**Proteins of kidney cortex from mice with systemic Staphylococcus aureus infection, 4 days post infection [1-222 of 1776]**

Mice were infected systemically with Staphylococcus aureus, which seeds the kidneys and forms abscesses there. Small regions of renal cortex lying away from the abscesses were sampled directly from tissue sections using microLESA, a spatially targeted liquid surface extraction, and then analysed by label-free LC-MS/MS. The tissue comes from infected kidneys, so it is not an uninfected baseline.

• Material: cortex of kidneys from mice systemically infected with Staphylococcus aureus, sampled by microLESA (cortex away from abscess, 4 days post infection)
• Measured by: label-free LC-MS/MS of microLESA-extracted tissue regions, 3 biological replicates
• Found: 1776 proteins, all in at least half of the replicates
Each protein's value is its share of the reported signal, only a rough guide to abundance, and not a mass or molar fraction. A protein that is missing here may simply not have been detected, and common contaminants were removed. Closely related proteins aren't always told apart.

| rank | gene name | description | amount (%) |
| --- | --- | --- | --- |
| 1 | Hbb-b1 | Hemoglobin subunit beta-1 | 26 |
| 2 | Hba | Hemoglobin subunit alpha | 10 |
| 3 | Actg1 | Actin, cytoplasmic 2 | 5.7 |
| 4 | Atp5f1a | ATP synthase F(1) complex subunit alpha, mitochondrial | 2.2 |
| 5 | Dbi | Acyl-CoA-binding protein | 1.7 |
| 6 | H2ax | Histone H2AX | 1.7 |
| 7 | Aldob | Fructose-bisphosphate aldolase B | 1.4 |
| 8 | H1-4 | Histone H1.4 | 1.1 |
| 9 | H1-2 | Histone H1.2 | 0.99 |
| 10 | Gapdh | Glyceraldehyde-3-phosphate dehydrogenase | 0.84 |
| 11 | Atp5f1b | ATP synthase F(1) complex catalytic subunit beta, mitochondrial | 0.73 |
| 12 | H2bc3 | Histone H2B type 1-B | 0.71 |
| 13 | Myh9 | Myosin-9 | 0.67 |
| 14 | Eno1 | Alpha-enolase | 0.63 |
| 15 | Ldhb | L-lactate dehydrogenase B chain | 0.6 |
| 16 | Tpm3-rs7 | Tropomyosin 3, related sequence 7 | 0.58 |
| 17 | Prdx5 | Peroxiredoxin-5, mitochondrial | 0.54 |
| 18 | Fga | Fibrinogen alpha chain | 0.49 |
| 19 | Akr1a1 | Aldo-keto reductase family 1 member A1 | 0.46 |
| 20 | Hsp90ab1 | Heat shock protein HSP 90-beta | 0.44 |
| 21 | Atp1a1 | Sodium/potassium-transporting ATPase subunit alpha-1 | 0.44 |
| 22 | Alb | Albumin | 0.43 |
| 23 | Aco2 | Aconitate hydratase, mitochondrial | 0.43 |
| 24 | Hspa8 | Heat shock cognate 71 kDa protein | 0.43 |
| 25 | H1-3 | Histone H1.3 | 0.39 |
| 26 | Hspd1 | 60 kDa heat shock protein, mitochondrial | 0.38 |
| 27 | Ptma | Prothymosin alpha | 0.36 |
| 28 | Glud1 | Glutamate dehydrogenase 1, mitochondrial | 0.33 |
| 29 | Ywhaz | 14-3-3 protein zeta/delta | 0.33 |
| 30 | Hspe1 | 10 kDa heat shock protein, mitochondrial | 0.31 |
| 31 | Aldoa | Fructose-bisphosphate aldolase A | 0.3 |
| 32 | Etfb | Electron transfer flavoprotein subunit beta | 0.3 |
| 33 | H1-5 | Histone H1.5 | 0.3 |
| 34 | Vim | Vimentin | 0.29 |
| 35 | Tpi1 | Triosephosphate isomerase | 0.29 |
| 36 | Pdia3 | Protein disulfide-isomerase A3 | 0.29 |
| 37 | Hp | Haptoglobin | 0.27 |
| 38 | Eef1a1 | Elongation factor 1-alpha 1 | 0.26 |
| 39 | Tf | Serotransferrin | 0.26 |
| 40 | Sptan1 | Spectrin alpha chain, non-erythrocytic 1 | 0.25 |
| 41 | Hspa5 | Endoplasmic reticulum chaperone BiP | 0.25 |
| 42 | Atp5pf | ATP synthase peripheral stalk subunit F6, mitochondrial | 0.24 |
| 43 | Hspa9 | Stress-70 protein, mitochondrial | 0.24 |
| 44 | Lrp2 | Low-density lipoprotein receptor-related protein 2 | 0.24 |
| 45 | Gsta1/Gsta2 | Glutathione S-transferase A1 | 0.23 |
| 46 | Pc | Pyruvate carboxylase, mitochondrial | 0.23 |
| 47 | H1-0 | Histone H1.0 | 0.23 |
| 48 | Actc1/Acta2/Actg2/… | Actin, alpha cardiac muscle 1 | 0.23 |
| 49 | Mdh2 | Malate dehydrogenase, mitochondrial | 0.23 |
| 50 | Pzp | Pregnancy zone protein | 0.22 |
| 51 | Nherf1 | Na(+)/H(+) exchange regulatory cofactor NHE-RF1 | 0.22 |
| 52 | Actn4 | Alpha-actinin-4 | 0.21 |
| 53 | Ahnak | AHNAK nucleoprotein | 0.21 |
| 54 | Tuba1b/Tuba1c | Tubulin alpha-1B chain | 0.21 |
| 55 | Flna | Filamin-A | 0.21 |
| 56 | Atp1b1 | Sodium/potassium-transporting ATPase subunit beta-1 | 0.2 |
| 57 | Prdx1 | Peroxiredoxin-1 | 0.2 |
| 58 | Tkt | Transketolase | 0.2 |
| 59 | Nme2 | Nucleoside diphosphate kinase B | 0.2 |
| 60 | H4c1 | Histone H4 | 0.2 |
| 61 | Aldh6a1 | Methylmalonate-semialdehyde/malonate-semialdehyde dehydrogenase [acylating], mitochondrial | 0.19 |
| 62 | Tubb4b/Tubb4a | Tubulin beta-4B chain | 0.19 |
| 63 | Ppia | Peptidyl-prolyl cis-trans isomerase A | 0.19 |
| 64 | Sord | Sorbitol dehydrogenase | 0.19 |
| 65 | C3 | Complement C3 | 0.19 |
| 66 | Msn | Moesin | 0.19 |
| 67 | Sptbn1 | Spectrin beta chain, non-erythrocytic 1 | 0.18 |
| 68 | Vil1 | Villin-1 | 0.18 |
| 69 | Idh1 | Isocitrate dehydrogenase [NADP] cytoplasmic | 0.18 |
| 70 | Mdh1 | Malate dehydrogenase, cytoplasmic | 0.18 |
| 71 | Hnrnpa2b1 | Heterogeneous nuclear ribonucleoproteins A2/B1 | 0.18 |
| 72 | Hnrnpk | Heterogeneous nuclear ribonucleoprotein K | 0.17 |
| 73 | Pgk1 | Phosphoglycerate kinase 1 | 0.17 |
| 74 | Slc25a5 | ADP/ATP translocase 2 | 0.16 |
| 75 | Serpina3k | Serine protease inhibitor A3K | 0.16 |
| 76 | Suclg2 | Succinate--CoA ligase [GDP-forming] subunit beta, mitochondrial | 0.16 |
| 77 | Vcp | Transitional endoplasmic reticulum ATPase | 0.16 |
| 78 | Tln1 | Talin-1 | 0.16 |
| 79 | Arhgdia | Rho GDP-dissociation inhibitor 1 | 0.16 |
| 80 | Cox5b | Cytochrome c oxidase subunit 5B, mitochondrial | 0.16 |
| 81 | Cat | Catalase | 0.15 |
| 82 | Cox6b1 | Cytochrome c oxidase subunit 6B1 | 0.15 |
| 83 | Acaa2 | 3-ketoacyl-CoA thiolase, mitochondrial | 0.15 |
| 84 | Pdzk1 | Na(+)/H(+) exchange regulatory cofactor NHE-RF3 | 0.15 |
| 85 | P4hb | Protein disulfide-isomerase | 0.15 |
| 86 | Ldha | L-lactate dehydrogenase A chain | 0.15 |
| 87 | Cald1 | Caldesmon 1 | 0.14 |
| 88 | Ndrg1 | Protein NDRG1 | 0.14 |
| 89 | Acadm | Medium-chain specific acyl-CoA dehydrogenase, mitochondrial | 0.14 |
| 90 | Aldh2 | Aldehyde dehydrogenase, mitochondrial | 0.14 |
| 91 | Acsm2 | Acyl-coenzyme A synthetase ACSM2, mitochondrial | 0.14 |
| 92 | Dld | Dihydrolipoyl dehydrogenase, mitochondrial | 0.14 |
| 93 | Acat1 | Acetyl-CoA acetyltransferase, mitochondrial | 0.13 |
| 94 | Spp1 | Osteopontin | 0.13 |
| 95 | Ptms | Parathymosin | 0.13 |
| 96 | Ybx1 | Y-box-binding protein 1 | 0.13 |
| 97 | Ass1 | Argininosuccinate synthase | 0.13 |
| 98 | Tpm4 | Tropomyosin alpha-4 chain | 0.13 |
| 99 | H2ac20/Hist2h2aa1 | Histone H2A type 2-C | 0.13 |
| 100 | Atp5po | ATP synthase peripheral stalk subunit OSCP, mitochondrial | 0.13 |
| 101 | Lmna | Prelamin-A/C | 0.13 |
| 102 | Hpx | Hemopexin | 0.13 |
| 103 | Ywhag | 14-3-3 protein gamma | 0.12 |
| 104 | Pkm | Pyruvate kinase PKM | 0.12 |
| 105 | Col6a3 | Collagen alpha-3(VI) chain | 0.12 |
| 106 | Cox5a | Cytochrome c oxidase subunit 5A, mitochondrial | 0.12 |
| 107 | Vdac1 | Non-selective voltage-gated ion channel VDAC1 | 0.12 |
| 108 | Rpl7a | Large ribosomal subunit protein eL8 | 0.12 |
| 109 | Atp5pd | ATP synthase peripheral stalk subunit d, mitochondrial | 0.12 |
| 110 | Got2 | Aspartate aminotransferase, mitochondrial | 0.12 |
| 111 | Atp5mf | ATP synthase F(0) complex subunit f, mitochondrial | 0.11 |
| 112 | Ehhadh | Peroxisomal bifunctional enzyme | 0.11 |
| 113 | Rps14 | Small ribosomal subunit protein uS11 | 0.11 |
| 114 | Aldh4a1 | Delta-1-pyrroline-5-carboxylate dehydrogenase, mitochondrial | 0.11 |
| 115 | Serpina1b | Alpha-1-antitrypsin 1-2 | 0.11 |
| 116 | Ezr | Ezrin | 0.11 |
| 117 | Rpl6 | Large ribosomal subunit protein eL6 | 0.11 |
| 118 | Anxa5 | Annexin A5 | 0.1 |
| 119 | Flnb | Filamin-B | 0.1 |
| 120 | Idh2 | Isocitrate dehydrogenase [NADP], mitochondrial | 0.1 |
| 121 | Rplp2 | Large ribosomal subunit protein P2 | 0.1 |
| 122 | Mri1 | Methylthioribose-1-phosphate isomerase | 0.099 |
| 123 | Aldh9a1 | 4-trimethylaminobutyraldehyde dehydrogenase | 0.097 |
| 124 | Myl6 | Myosin light polypeptide 6 | 0.097 |
| 125 | Sdha | Succinate dehydrogenase [ubiquinone] flavoprotein subunit, mitochondrial | 0.095 |
| 126 | Hnrnpu | Heterogeneous nuclear ribonucleoprotein U | 0.095 |
| 127 | Rpl4 | Large ribosomal subunit protein uL4 | 0.094 |
| 128 | Saa1 | Serum amyloid A-1 protein | 0.094 |
| 129 | Uqcrc2 | Cytochrome b-c1 complex subunit 2, mitochondrial | 0.093 |
| 130 | Hsp90b1 | Endoplasmin | 0.092 |
| 131 | Tpm1 | Tropomyosin 1, alpha | 0.091 |
| 132 | Prdx2 | Peroxiredoxin-2 | 0.09 |
| 133 | Apoa4 | Apolipoprotein A-IV | 0.09 |
| 134 | Tufm | Elongation factor Tu, mitochondrial | 0.089 |
| 135 | Mthfd1 | C-1-tetrahydrofolate synthase, cytoplasmic | 0.089 |
| 136 | Hnrnpa3 | Heterogeneous nuclear ribonucleoprotein A3 | 0.088 |
| 137 | Rrbp1 | Ribosome-binding protein 1 | 0.088 |
| 138 | Cbr1 | Carbonyl reductase [NADPH] 1 | 0.087 |
| 139 | Rps8 | Small ribosomal subunit protein eS8 | 0.087 |
| 140 | Immt | MICOS complex subunit Mic60 | 0.087 |
| 141 | H2ac6/Hist1h2ap/Hist1h2an/… | Histone H2A type 1-C | 0.086 |
| 142 | Atp6v1g1 | V-type proton ATPase subunit G 1 | 0.085 |
| 143 | Tgm2 | Protein-glutamine gamma-glutamyltransferase 2 | 0.084 |
| 144 | Hint1 | Adenosine 5'-monophosphoramidase HINT1 | 0.084 |
| 145 | Aldh1l1 | Cytosolic 10-formyltetrahydrofolate dehydrogenase | 0.083 |
| 146 | Tagln2 | Transgelin-2 | 0.083 |
| 147 | Tkfc | Triokinase/FMN cyclase | 0.082 |
| 148 | Pdzk1ip1 | PDZK1-interacting protein 1 | 0.081 |
| 149 | Fh | Fumarate hydratase, mitochondrial | 0.081 |
| 150 | Atp5f1d | ATP synthase F(1) complex subunit delta, mitochondrial | 0.08 |
| 151 | Fbp1 | Fructose-1,6-bisphosphatase 1 | 0.078 |
| 152 | Rida | 2-iminobutanoate/2-iminopropanoate deaminase | 0.078 |
| 153 | H2az2/H2az1 | Histone H2A.V | 0.077 |
| 154 | Ca2 | Carbonic anhydrase 2 | 0.077 |
| 155 | Ywhaq | 14-3-3 protein theta | 0.077 |
| 156 | Cryz | Quinone oxidoreductase | 0.077 |
| 157 | Ywhab | 14-3-3 protein beta/alpha | 0.077 |
| 158 | Ncl | Nucleolin | 0.076 |
| 159 | Fgb | Fibrinogen beta chain | 0.076 |
| 160 | Decr1 | 2,4-dienoyl-CoA reductase [(3E)-enoyl-CoA-producing], mitochondrial | 0.076 |
| 161 | Hadha | Trifunctional enzyme subunit alpha, mitochondrial | 0.076 |
| 162 | Pfn1 | Profilin-1 | 0.076 |
| 163 | Ivd | Isovaleryl-CoA dehydrogenase, mitochondrial | 0.075 |
| 164 | Chil3 | Chitinase-like protein 3 | 0.074 |
| 165 | Atp6v1b2 | V-type proton ATPase subunit B, brain isoform | 0.074 |
| 166 | Rpl23a | Large ribosomal subunit protein uL23 | 0.073 |
| 167 | Fgg | Fibrinogen gamma chain | 0.073 |
| 168 | Tmsb4x | Thymosin beta-4 | 0.073 |
| 169 | Epb41l3 | Band 4.1-like protein 3 | 0.072 |
| 170 | Keg1 | Glycine N-acyltransferase-like protein Keg1 | 0.072 |
| 171 | Atp6v1e1 | V-type proton ATPase subunit E 1 | 0.071 |
| 172 | Rpl7 | Large ribosomal subunit protein uL30 | 0.071 |
| 173 | Cfl1 | Cofilin-1 | 0.07 |
| 174 | Atp5me | ATP synthase F(0) complex subunit e, mitochondrial | 0.07 |
| 175 | Hsp90aa1 | Heat shock protein HSP 90-alpha | 0.07 |
| 176 | Eci1 | Enoyl-CoA delta isomerase 1, mitochondrial | 0.068 |
| 177 | Ahcy | Adenosylhomocysteinase | 0.067 |
| 178 | Cltc | Clathrin heavy chain 1 | 0.067 |
| 179 | Gpx1 | Glutathione peroxidase 1 | 0.067 |
| 180 | Serpina3n | Serine protease inhibitor A3N | 0.066 |
| 181 | Rpl18 | Large ribosomal subunit protein eL18 | 0.066 |
| 182 | Cox4i1 | Cytochrome c oxidase subunit 4 isoform 1, mitochondrial | 0.065 |
| 183 | Rps3 | Small ribosomal subunit protein uS3 | 0.063 |
| 184 | Apoa1 | Apolipoprotein A-I | 0.063 |
| 185 | Sod2 | Superoxide dismutase [Mn], mitochondrial | 0.062 |
| 186 | Anpep | Aminopeptidase N | 0.062 |
| 187 | Dab2 | Disabled homolog 2 | 0.061 |
| 188 | Sardh | Sarcosine dehydrogenase, mitochondrial | 0.061 |
| 189 | Rps20 | Small ribosomal subunit protein uS10 | 0.061 |
| 190 | Rab11b/Rab11a | Ras-related protein Rab-11B | 0.061 |
| 191 | Rps18 | Small ribosomal subunit protein uS13 | 0.06 |
| 192 | Etfa | Electron transfer flavoprotein subunit alpha, mitochondrial | 0.06 |
| 193 | Pccb | Propionyl-CoA carboxylase beta chain, mitochondrial | 0.059 |
| 194 | Cyb5a | Cytochrome b5 | 0.059 |
| 195 | Calb1 | Calbindin | 0.059 |
| 196 | Ywhah | 14-3-3 protein eta | 0.058 |
| 197 | Prdx4 | Peroxiredoxin-4 | 0.058 |
| 198 | Clu | Clusterin | 0.058 |
| 199 | Dync1i2 | Cytoplasmic dynein 1 intermediate chain 2 | 0.058 |
| 200 | Sult1d1 | Sulfotransferase 1 family member D1 | 0.058 |
| 201 | Ywhae | 14-3-3 protein epsilon | 0.056 |
| 202 | Prdx6 | Peroxiredoxin-6 | 0.056 |
| 203 | Scp2 | Sterol carrier protein 2 | 0.056 |
| 204 | Taldo1 | Transaldolase | 0.055 |
| 205 | Atp6v1a | V-type proton ATPase catalytic subunit A | 0.055 |
| 206 | Cndp2 | Cytosolic non-specific dipeptidase | 0.055 |
| 207 | Ighm | Immunoglobulin heavy constant mu | 0.055 |
| 208 | Gstm1 | Glutathione S-transferase Mu 1 | 0.054 |
| 209 | Anxa2 | Annexin A2 | 0.054 |
| 210 | Oxct1 | Succinyl-CoA:3-ketoacid coenzyme A transferase 1, mitochondrial | 0.054 |
| 211 | Acadl | Long-chain specific acyl-CoA dehydrogenase, mitochondrial | 0.054 |
| 212 | Rdx | Radixin | 0.053 |
| 213 | Lad1 | Ladinin-1 | 0.053 |
| 214 | Tpm3 | Tropomyosin 3, gamma | 0.053 |
| 215 | S100g | Protein S100-G | 0.053 |
| 216 | Acadvl | Very long-chain specific acyl-CoA dehydrogenase, mitochondrial | 0.053 |
| 217 | Chchd3 | MICOS complex subunit Mic19 | 0.052 |
| 218 | Lmnb1 | Lamin-B1 | 0.052 |
| 219 | Atp5f1c | ATP synthase F(1) complex subunit gamma, mitochondrial | 0.052 |
| 220 | Nsfl1c | NSFL1 cofactor p47 | 0.052 |
| 221 | Pebp1 | Phosphatidylethanolamine-binding protein 1 | 0.052 |
| 222 | Slc4a4 | Electrogenic sodium bicarbonate cotransporter 1 | 0.051 |

Hemoglobin chains lead the list, which reflects blood held in the renal vasculature, and serum proteins such as albumin, fibrinogen, haptoglobin and transferrin are also present. Proximal tubule markers such as fructose-bisphosphate aldolase B, megalin (Lrp2), Na+/K+-ATPase and glutathione S-transferase A1 sit alongside abundant mitochondrial enzymes, as expected for metabolically active cortex.